Title: TG 20:5_34:0

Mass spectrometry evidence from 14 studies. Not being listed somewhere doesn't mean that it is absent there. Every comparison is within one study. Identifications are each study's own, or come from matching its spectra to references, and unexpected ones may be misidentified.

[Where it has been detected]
blood plasma (Homo sapiens) | 4 studies
blood serum (Homo sapiens) | 1 study
umbilical cord blood plasma (Homo sapiens) | 1 study
MCF-7 cells (Homo sapiens) | 1 study
T-47D cells (Homo sapiens) | 1 study
A549 cells (Homo sapiens) | 1 study
liver tumor (Mus musculus) | 1 study
blood plasma (Mus musculus) | 1 study
liver (Mus musculus) | 1 study
white adipose tissue (Myotis lucifugus) | 1 study
liver (Rattus norvegicus) | 1 study

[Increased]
long-chain triglyceride ketogenic diet vs control diet — plasma of mice bearing A375 human melanoma xenografts — 2.8× (n=11)
LCT-MCT ketogenic diet vs control diet — plasma of mice bearing A375 human melanoma xenografts — 2.8× (n=10)
long-chain triglyceride ketogenic diet vs control diet — plasma of mice bearing WM3000 human melanoma xenografts — 4.7× (n=12)
LCT-MCT ketogenic diet vs control diet — plasma of mice bearing WM3000 human melanoma xenografts — 5.2× (n=12); this study has 3 more such comparisons
TLR3 ligand (48 h) vs no ligand, both preloaded with acetylated LDL — bone marrow-derived macrophages from male C57BL/6J mice — 6× (n=4)
TLR4 ligand (48 h) vs no ligand, both preloaded with acetylated LDL — bone marrow-derived macrophages from male C57BL/6J mice — 12× (n=4)
TLR7 ligand (48 h) vs no ligand, both preloaded with acetylated LDL — bone marrow-derived macrophages from male C57BL/6J mice — 5.3× (n=4)
high fat diet vs control diet, both PBS injected — liver of adult male C57BL/6N mice — 9.3× (n=4)
giredestrant (1 nM, 7 days) vs DMSO — human MCF-7 breast cancer cells — 3.5× (n=4)
palbociclib (200 nM, 7 days) vs DMSO — human MCF-7 breast cancer cells — 1.7× (n=4)
giredestrant plus palbociclib (7 days) vs DMSO — human MCF-7 breast cancer cells — 7.5× (n=4)
giredestrant (1 nM, 7 days) vs DMSO — human T-47D breast cancer cells — 1.7× (n=4)
palbociclib (200 nM, 7 days) vs DMSO — human T-47D breast cancer cells — 1.5× (n=4)
giredestrant plus palbociclib (7 days) vs DMSO — human T-47D breast cancer cells — 2.6× (n=4)